## Bacteroides thetaiotaomicron BT_3549 – Acetylornithine deacetylase

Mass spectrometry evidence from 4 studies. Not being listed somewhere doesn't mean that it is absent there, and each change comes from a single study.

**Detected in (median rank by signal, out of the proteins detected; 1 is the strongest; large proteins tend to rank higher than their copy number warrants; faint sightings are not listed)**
* cultured cells (Bacteroides thetaiotaomicron with Agathobacter rectalis)	rank 420 of 2000 (1 study)
* cultured cells	rank 830 of 1900 (4 studies, 430 to 1100)

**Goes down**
* rokA deletion in ppGpp0 background vs ppGpp0 alone, in whole cells of Bacteroides thetaiotaomicron VPI-5482: 1.7x (n=6)